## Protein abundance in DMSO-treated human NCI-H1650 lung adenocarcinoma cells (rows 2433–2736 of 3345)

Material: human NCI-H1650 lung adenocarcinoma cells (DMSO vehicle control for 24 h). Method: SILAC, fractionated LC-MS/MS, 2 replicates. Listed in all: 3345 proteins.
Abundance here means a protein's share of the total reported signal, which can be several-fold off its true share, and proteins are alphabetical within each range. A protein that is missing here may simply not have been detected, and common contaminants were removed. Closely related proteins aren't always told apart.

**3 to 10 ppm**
* Alanyl-tRNA editing protein Aarsd1 (AARSD1)
* Protein AATF (AATF)
* Active breakpoint cluster region-related protein (ABR)
* 3-ketoacyl-CoA thiolase, peroxisomal (ACAA1)
* Mitochondrial inner membrane m-AAA protease component AFG3L2 (AFG3L2)
* Glycogen debranching enzyme (AGL)
* Aldo-keto reductase family 1 member B15 (AKR1B15)
* Ankyrin repeat and MYND domain-containing protein 2 (ANKMY2)
* AP-2 complex subunit sigma (AP2S1)
* AP-3 complex subunit sigma-1 (AP3S1)
* Amyloid beta precursor like protein 2 (APLP2)
* DNA dC->dU-editing enzyme APOBEC-3B (APOBEC3B/APOBEC3A)
* Amyloid-beta precursor protein (APP)
* Rho GTPase-activating protein 35 (ARHGAP35)
* Armadillo repeat-containing protein 6 (ARMC6)
* Arpin (ARPIN)
* Activating signal cointegrator 1 complex subunit 1 (ASCC1)
* Activating signal cointegrator 1 complex subunit 3 (ASCC3)
* Set1/Ash2 histone methyltransferase complex subunit ASH2 (ASH2L)
* Tether containing UBX domain for GLUT4 (ASPSCR1)
* Endoplasmic reticulum transmembrane helix translocase (ATP13A1)
* V-type proton ATPase 116 kDa subunit a 1 (ATP6V0A1)
* Tyrosine-protein kinase receptor UFO (AXL)
* Beta-1,3-glucosyltransferase (B3GLCT)
* Mitochondrial chaperone BCS1 (BCS1L)
* Protein bicaudal D homolog 2 (BICD2)
* Biorientation of chromosomes in cell division protein 1-like 1 (BOD1L1/BOD1)
* Uncharacterized protein C1orf198 (C1orf198)
* UPF0488 protein C8orf33 (C8orf33)
* Capping protein, Arp2/3 and myosin-I linker protein 2 (CARMIL2)
* Coiled-coil domain-containing protein 22 (CCDC22)
* Coiled-coil domain-containing protein 43 (CCDC43)
* Translation initiation factor eIF2 assembly protein (CDC123)
* Cell division cycle protein 20 homolog (CDC20)
* Parafibromin (CDC73)
* Cyclin-dependent kinase 5 (CDK5)
* CCAAT/enhancer-binding protein beta (CEBPB)
* Ceramide synthase 2 (CERS2)
* Cilia- and flagella-associated protein 20 (CFAP20)
* Protein cholesin (CHLSN)
* Charged multivesicular body protein 2a (CHMP2A)
* Calcineurin B homologous protein 1 (CHP1)
* Protein CIP2A (CIP2A)
* CDGSH iron-sulfur domain-containing protein 1 (CISD1)
* Cytoskeleton-associated protein 2 (CKAP2)
* CLIP-associating protein 2 (CLASP2)
* ATP-dependent Clp protease proteolytic subunit, mitochondrial (CLPP)
* Lipid scramblase CLPTM1L (CLPTM1L)
* Protein canopy homolog 4 (CNPY4)
* Cytochrome c oxidase assembly factor 4 homolog, mitochondrial (COA4)
* Collagen alpha-1(VI) chain (COL6A1)
* COMM domain-containing protein 1 (COMMD1)
* Cytochrome c oxidase assembly protein COX20, mitochondrial (COX20)
* Carboxypeptidase N catalytic chain (CPN1)
* Copine-2 (CPNE2)
* Crooked neck-like protein 1 (CRNKL1)
* Cystatin-B (CSTB)
* NADH-cytochrome b5 reductase 1 (CYB5R1)
* Dystroglycan 1 (DAG1)
* DCN1-like protein 5 (DCUN1D5)
* L-xylulose reductase (DCXR)
* Putative hydrolase DDAH2 (DDAH2)
* Protein DDI1 homolog 2 (DDI2)
* Probable ATP-dependent RNA helicase DDX10 (DDX10)
* ATP-dependent RNA helicase DDX24 (DDX24)
* Delta(24)-sterol reductase (DHCR24)
* ATP-dependent RNA helicase DHX8 (DHX8)
* Dimethyladenosine transferase (DIMT1)
* Disks large-associated protein 5 (DLGAP5)
* Dynein axonemal assembly factor 5 (DNAAF5)
* DnaJ homolog subfamily B member 6 (DNAJB6)
* DnaJ homolog subfamily C member 10 (DNAJC10)
* DnaJ homolog subfamily C member 2 (DNAJC2)
* Segment polarity protein dishevelled homolog DVL-2 (DVL2)
* Dynein light chain Tctex-type 3 (DYNLT3)
* Enhancer of mRNA-decapping protein 3 (EDC3)
* Polycomb protein EED (EED)
* Ephrin-B2 (EFNB2)
* Epidermal growth factor receptor (EGFR)
* Translation initiation factor eIF2B subunit delta (EIF2B4)
* Eukaryotic translation initiation factor 4E type 2 (EIF4E2)
* Elongator complex protein 1 (ELP1)
* EPM2A-interacting protein 1 (EPM2AIP1)
* Exocyst complex component 3 (EXOC3)
* Exocyst complex component 7 (EXOC7)
* Exocyst complex component 8 (EXOC8)
* FAS-associated death domain protein (FADD)
* Acyl-CoA (8-3)-desaturase (FADS1)
* FAS-associated factor 1 (FAF1)
* Protein FAM162A (FAM162A)
* F-box/LRR-repeat protein 18 (FBXL18)
* Protein farnesyltransferase/geranylgeranyltransferase type-1 subunit alpha (FNTA)
* Forkhead box protein K1 (FOXK1)
* Protein furry homolog-like (FRYL)
* Galactose mutarotase (GALM)
* Glutamine--fructose-6-phosphate aminotransferase [isomerizing] 2 (GFPT2)
* Vitamin K-dependent gamma-carboxylase (GGCX)
* GDP-mannose 4,6 dehydratase (GMDS)
* Guanine nucleotide-binding protein subunit alpha-13 (GNA13)
* Glucosamine-6-phosphate deaminase 2 (GNPDA2)
* Golgin subfamily A member 1 (GOLGA1)
* EKC/KEOPS complex subunit GON7 (GON7)
* Golgi SNAP receptor complex member 1 (GOSR1)
* GPI-anchor transamidase component GPAA1 (GPAA1)
* Retinoic acid-induced protein 3 (GPRC5A)
* Alanine aminotransferase 2 (GPT2)
* Glutathione peroxidase 7 (GPX7)
* Transcription initiation factor IIB (GTF2B)
* Hepatoma-derived growth factor-related protein 2 (HDGFL2)
* Protein HGH1 homolog (HGH1)
* Hippocalcin-like protein 1 (HPCAL1)
* Heat shock 70 kDa protein 14 (HSPA14)
* Insulin-like growth factor-binding protein 2 (IGFBP2)
* Iron-responsive element-binding protein 2 (IREB2)
* Immunity-related GTPase family Q protein (IRGQ)
* Isochorismatase domain-containing protein 1 (ISOC1)
* Pre-mRNA-splicing factor ISY1 homolog (ISY1)
* Integrin beta-3 (ITGB3)
* Inosine triphosphate pyrophosphatase (ITPA)
* Intersectin-1 (ITSN1)
* Tyrosine-protein kinase JAK1 (JAK1)
* Transcription factor Jun (JUN)
* E3 ubiquitin-protein ligase KCMF1 (KCMF1)
* Lysine-specific demethylase 2A (KDM2A)
* Lysine-specific demethylase 3B (KDM3B)
* Kinesin-like protein KIF15 (KIF15)
* Kinesin-like protein KIF3A (KIF3A)
* Kin of IRRE-like protein 1 (KIRREL1)
* Ragulator complex protein LAMTOR2 (LAMTOR2)
* Glutathione S-transferase LANCL1 (LANCL1)
* LEM domain-containing protein 2 (LEMD2)
* Protein-lysine 6-oxidase (LOX)
* Large subunit GTPase 1 homolog (LSG1)
* m-AAA protease-interacting protein 1, mitochondrial (MAIP1)
* Microtubule-associated protein 1S (MAP1S)
* Dual specificity mitogen-activated protein kinase kinase 2 (MAP2K2)
* Mediator of RNA polymerase II transcription subunit 15 (MED15)
* Mediator of RNA polymerase II transcription subunit 29 (MED29)
* ER membrane protein complex subunit 5 (MMGT1)
* MMS19 nucleotide excision repair protein homolog (MMS19)
* 3-mercaptopyruvate sulfurtransferase (MPST)
* Large ribosomal subunit protein uL13m (MRPL13)
* Large ribosomal subunit protein uL14m (MRPL14)
* Large ribosomal subunit protein uL3m (MRPL3)
* Large ribosomal subunit protein mL38 (MRPL38)
* Large ribosomal subunit protein mL46 (MRPL46)
* Small ribosomal subunit protein uS7m (MRPS7)
* Protein misato homolog 1 (MSTO1)
* Metallothionein-2 (MT2A)
* Peptide chain release factor 1-like, mitochondrial (MTRF1L)
* c-Myc-binding protein (MYCBP)
* N-alpha-acetyltransferase 35, NatC auxiliary subunit (NAA35)
* N-alpha-acetyltransferase 40 (NAA40)
* NAD(P)H-hydrate epimerase (NAXE)
* Nuclear distribution protein nudE-like 1 (NDEL1/NDE1)
* E3 ubiquitin-protein ligase NEDD4-like (NEDD4L)
* Negative elongation factor B (NELFB)
* Cysteine desulfurase (NFS1)
* Protein NipSnap homolog 2 (NIPSNAP2)
* Nischarin (NISCH)
* Nucleoside diphosphate kinase, mitochondrial (NME4)
* Normal mucosa of esophagus-specific gene 1 protein (NMES1)
* Nucleolar complex protein 2 homolog (NOC2L)
* Nucleolar protein 11 (NOL11)
* Polynucleotide 5'-hydroxyl-kinase NOL9 (NOL9)
* Nitric oxide synthase-interacting protein (NOSIP)
* Neurogenic locus notch homolog protein 2 (NOTCH2)
* methyl-CpG-binding domain protein 3 (NP_003917.1)
* Nuclear receptor 2C2-associated protein (NR2C2AP)
* GTPase NRas (NRAS)
* NudC domain-containing protein 3 (NUDCD3)
* Nuclear pore complex protein Nup107 (NUP107)
* 2'-5'-oligoadenylate synthase 3 (OAS3)
* Oxysterol-binding protein-related protein 2 (OSBPL2)
* Mitochondrial inner membrane protein OXA1L (OXA1L)
* Phosphofurin acidic cluster sorting protein 1 (PACS1)
* Serine/threonine-protein kinase PAK 1 (PAK1)
* Protein PAT1 homolog 1 (PATL1)
* Protein polybromo-1 (PBRM1)
* Poly(rC)-binding protein 4 (PCBP4)
* PCNA-associated factor (PCLAF)
* Pericentriolar material 1 protein (PCM1)
* Procollagen C-endopeptidase enhancer 1 (PCOLCE)
* Retinal rod rhodopsin-sensitive cGMP 3',5'-cyclic phosphodiesterase subunit delta (PDE6D)
* Pyruvate dehydrogenase phosphatase regulatory subunit, mitochondrial (PDPR)
* Protein pelota homolog (PELO)
* Phosphoacetylglucosamine mutase (PGM3)
* Pleckstrin homology-like domain family B member 2 (PHLDB2)
* GPI-anchor transamidase (PIGK)
* Peptidyl-prolyl cis-trans isomerase NIMA-interacting 4 (PIN4)
* Phosphatidylinositol 5-phosphate 4-kinase type-2 gamma (PIP4K2C)
* Putative phospholipase B-like 2 (PLBD2)
* Protein PML (PML)
* DNA polymerase alpha catalytic subunit (POLA1)
* DNA polymerase delta subunit 2 (POLD2)
* DNA-directed RNA polymerase I subunit RPA2 (POLR1B)
* DNA-directed RNA polymerase I subunit RPA49 (POLR1E)
* DNA-directed RNA polymerase II subunit RPB4 (POLR2D)
* DNA-directed RNA polymerase II subunit RPB11-a (POLR2J/POLR2J3)
* DNA-directed RNA polymerases I, II, and III subunit RPABC4 (POLR2K)
* Ribonucleases P/MRP protein subunit POP1 (POP1)
* Inorganic pyrophosphatase 2, mitochondrial (PPA2)
* Serine/threonine-protein phosphatase 1 regulatory subunit 10 (PPP1R10)
* Nuclear inhibitor of protein phosphatase 1 (PPP1R8)
* Neurabin-2 (PPP1R9B)
* PRA1 family protein 2 (PRAF2)
* Guanine nucleotide-exchange factor SEC12 (PREB)
* Serine/threonine-protein kinase PRP4 homolog (PRP4K)
* Inactive tyrosine-protein kinase 7 (PTK7)
* Tyrosine-protein phosphatase non-receptor type 23 (PTPN23)
* Putative peptidyl-tRNA hydrolase PTRHD1 (PTRHD1)
* Peroxidasin homolog (PXDN)
* Apoptosis-associated speck-like protein containing a CARD (PYCARD)
* Partner of Y14 and mago (PYM1)
* Ras-related protein Rab-13 (RAB13)
* Ankycorbin (RAI14)
* Ras-related protein Rap-2b (RAP2B)
* Ras-related protein Rap-2c (RAP2C)
* Ras GTPase-activating protein 1 (RASA1)
* Serine hydrolase RBBP9 (RBBP9)
* RNA 3'-terminal phosphate cyclase-like protein (RCL1)
* Reticulophagy regulator 3 (RETREG3)
* Telomere-associated protein RIF1 (RIF1)
* RAB7A-interacting MON1-CCZ1 complex subunit 1 (RIMOC1)
* Regulator of microtubule dynamics protein 3 (RMDN3)
* E3 ubiquitin-protein ligase RNF14 (RNF14)
* E3 ubiquitin-protein ligase BRE1A (RNF20)
* E3 ubiquitin-protein ligase BRE1B (RNF40)
* Rho-associated protein kinase 2 (ROCK2)
* Ribosome production factor 2 homolog (RPF2)
* Ras-related GTP-binding protein A (RRAGA/RRAGB)
* Ribosome biogenesis regulatory protein homolog (RRS1)
* Remodeling and spacing factor 1 (RSF1)
* Protein S100-A8 (S100A8)
* Secretory carrier-associated membrane protein 2 (SCAMP2)
* Retinoid-inducible serine carboxypeptidase (SCPEP1)
* Protein sel-1 homolog 1 (SEL1L)
* Septin-5 (SEPTIN5)
* Septin-6 (SEPTIN6)
* Histone-lysine N-methyltransferase SETD7 (SETD7)
* Endophilin-B2 (SH3GLB2)
* Serine hydroxymethyltransferase, cytosolic (SHMT1)
* Sigma non-opioid intracellular receptor 1 (SIGMAR1)
* Paired amphipathic helix protein Sin3a (SIN3A)
* Metal cation symporter ZIP14 (SLC39A14)
* Mothers against decapentaplegic homolog 4 (SMAD4)
* SWI/SNF-related matrix-associated actin-dependent regulator of chromatin subfamily D member 2 (SMARCD2)
* Protein-lysine N-trimethyltransferase SMYD5 (SMYD5)
* Sorting nexin-27 (SNX27)
* Sterol O-acyltransferase 1 (SOAT1)
* Spartin (SPART)
* Cytospin-B (SPECC1)
* Signal peptide peptidase-like 2A (SPPL2A)
* Sulfide:quinone oxidoreductase, mitochondrial (SQOR)
* SLIT-ROBO Rho GTPase-activating protein 2 (SRGAP2)
* Cohesin subunit SA-2 (STAG2)
* Striatin-interacting protein 1 (STRIP1)
* Striatin-3 (STRN3)
* Polycomb protein SUZ12 (SUZ12)
* Switch-associated protein 70 (SWAP70)
* Translational activator of cytochrome c oxidase 1 (TACO1)
* Tumor-associated calcium signal transducer 2 (TACSTD2)
* TBC1 domain family member 9B (TBC1D9B)
* Serine/threonine-protein kinase TBK1 (TBK1)
* Transcriptional enhancer factor TEF-1 (TEAD1/TEAD2/TEAD3/…)
* Transmembrane emp24 domain-containing protein 1 (TMED1)
* Target of Myb1 membrane trafficking protein (TOM1)
* Torsin-1A-interacting protein 2 (TOR1AIP2)
* Translocating chain-associated membrane protein 1 (TRAM1)
* Triple functional domain protein (TRIO)
* tRNA (adenine(58)-N(1))-methyltransferase catalytic subunit TRMT61A (TRMT61A)
* tRNA-splicing endonuclease subunit Sen15 (TSEN15)
* Testis-specific Y-encoded-like protein 5 (TSPYL5)
* Alpha-tocopherol transfer protein-like (TTPAL)
* Ubiquitin domain-containing protein UBFD1 (UBFD1)
* Ubiquitin-like protein 7 (UBL7)
* UBX domain-containing protein 4 (UBXN4)
* Ubiquitin carboxyl-terminal hydrolase 11 (USP11)
* Ubiquitin carboxyl-terminal hydrolase 47 (USP47)
* U3 small nucleolar RNA-associated protein 15 homolog (UTP15)
* U3 small nucleolar RNA-associated protein 4 homolog (UTP4)
* Protein VAC14 homolog (VAC14)
* Vacuolar protein sorting-associated protein 16 homolog (VPS16)
* Vacuolar protein sorting-associated protein 26B (VPS26B)
* WASH complex subunit 2A (WASHC2A/WASHC2C)
* WD repeat-containing protein 18 (WDR18)
* pre-mRNA 3' end processing protein WDR33 (WDR33)
* WD repeat-containing protein 48 (WDR48)
* WD repeat-containing protein 74 (WDR74)
* Methylosome protein WDR77 (WDR77)
* Protein wntless homolog (WLS)
* POTE ankyrin domain family member I isoform 2 (XP_933678.1)
* Tyrosine--tRNA ligase, mitochondrial (YARS2)
* Protein YIF1B (YIF1B)
* Transcriptional repressor protein YY1 (YY1)
* Protein archease (ZBTB8OS)
* Zinc finger CCCH domain-containing protein 11A (ZC3H11A)
* Zinc finger CCCH domain-containing protein 18 (ZC3H18)
* Zinc finger CCCH domain-containing protein 7A (ZC3H7A)
* Zinc finger CCHC domain-containing protein 8 (ZCCHC8)
* mRNA decay activator protein ZFP36L2 (ZFP36L2)
* Zinc finger matrin-type protein 2 (ZMAT2)
* Zinc finger protein 330 (ZNF330)
* Zinc finger protein 638 (ZNF638)